Rattus norvegicus Fads1 (Acyl-CoA (8-3)-desaturase)

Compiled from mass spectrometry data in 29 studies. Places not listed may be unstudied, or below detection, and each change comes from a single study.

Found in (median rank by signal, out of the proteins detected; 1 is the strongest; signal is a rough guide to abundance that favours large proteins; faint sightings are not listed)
• INS-1E cells | rank 1600 of 10000 (1 study)
• INS-1 832/13 cells | rank 990 of 3200 (1 study)
• liver | rank 1100 of 3500 (10 studies, middle half 1000 to 1400)
• RCS cells | rank 1100 of 3400 (1 study)
• cardiomyocytes | rank 1600 of 3000 (1 study)
• testis | rank 1800 of 2900 (3 studies, 1500 to 3700)
• astrocytes | rank 2100 of 3700 (1 study)
• heart primordium | rank 3000 of 7200 (1 study)
• bone marrow mesenchymal stromal cells | rank 3500 of 7300 (1 study)
• spinal cord | rank 3100 of 5500 (2 studies, 3100 to 3200)
• kidney tubules | rank 3300 of 5900 (1 study)
• R28 cells | rank 2900 of 4200 (1 study)
• primitive heart tube | rank 3800 of 7100 (1 study)
• glomerulus | rank 3900 of 6200 (1 study)
• hippocampus | rank 5000 of 8500 (2 studies, 4900 to 5200)
• neurointermediate lobe of pituitary | rank 4900 of 7800 (1 study)

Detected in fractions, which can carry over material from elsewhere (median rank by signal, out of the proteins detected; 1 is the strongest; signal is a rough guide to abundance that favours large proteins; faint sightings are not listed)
• INS-1E cells, membranes | rank 640 of 9300 (1 study)
• liver, microsomes | rank 880 of 5400 (1 study)
• L6 myoblasts, membranes | rank 1800 of 6200 (1 study)
• INS-1E cells, nucleus | rank 2600 of 9300 (1 study)

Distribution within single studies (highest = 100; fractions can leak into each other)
• liver 100, testis 40, spleen 16, lung 16, down to brain 12
• fractions of INS-1E cells: membranes 100, whole 34, nucleus 17, cytoplasm 1

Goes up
• pregnancy (day 18 of gestation) vs non-pregnant — liver of adult female Wistar rats — 2.2-fold (n=7)
• semaglutide vs untreated, in ZSF1 obese HFpEF rats — liver of rats — 1.6-fold (n=5)

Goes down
• thapsigargin 200 nM (24 h) vs untreated — rat INS-1E insulinoma cells — 1.4-fold (n=2)
• 1 day of differentiation vs undifferentiated myoblasts — membrane-enriched fraction of rat L6 myoblast cell line differentiated into myotubes — 2-fold (n=3)
• 3 days of differentiation vs undifferentiated myoblasts — membrane-enriched fraction of rat L6 myoblast cell line differentiated into myotubes — 3.4-fold (n=3)
• 7-day myotubes vs undifferentiated myoblasts — membrane-enriched fraction of rat L6 myoblast cell line differentiated into myotubes — 4.2-fold (n=3)
• ZSF1 obese HFpEF vs WKY control — liver of rats — 2.3-fold (n=5)
• 3D spheroid culture vs 2D monolayer culture — primary cells from DMBA-induced mammary tumours of female Wistar rats, expanded in culture — 1.9-fold (n=5)

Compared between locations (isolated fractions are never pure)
• cardiac fibroblasts vs cardiomyocytes — Rattus norvegicus — 3.4-fold lower (n=3)
• cytoplasm vs total lysate — Rattus norvegicus INS-1E cells — 50-fold lower (n=3)
• membrane fraction vs total lysate — Rattus norvegicus INS-1E cells — 2.4-fold higher (n=3)
• nucleus vs total lysate — Rattus norvegicus INS-1E cells — 2-fold lower (n=3)
• liver vs brain — Rattus norvegicus — 7-fold higher (n=8, technical repeats)
• testis vs liver, both fresh frozen — Rattus norvegicus — 2.6-fold lower (n=4)